**Schizosaccharomyces pombe mtd1 (Methylenetetrahydrofolate dehydrogenase [NAD(+)]) [Q9P786]**

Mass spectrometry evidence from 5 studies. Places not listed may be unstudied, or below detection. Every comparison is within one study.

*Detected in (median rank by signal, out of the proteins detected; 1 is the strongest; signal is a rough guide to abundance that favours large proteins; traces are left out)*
  cultured cells	no. 640 of 2400 (3 studies, 500 to 780)

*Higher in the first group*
  phosphate starvation for 12 h vs phosphate-replete medium [culture medium of Schizosaccharomyces pombe cells grown in defined synthetic medium for 12 h]: 2.1x (n=3)

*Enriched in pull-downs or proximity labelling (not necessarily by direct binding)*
  Epe1-GFP pull-down vs untagged control [anti-GFP pull-downs from Schizosaccharomyces pombe cells]: 3x (n=3)
  Epe1ΔN150-GFP pull-down vs untagged control [anti-GFP pull-downs from Schizosaccharomyces pombe cells]: quantified only in Epe1ΔN150-GFP (n=3)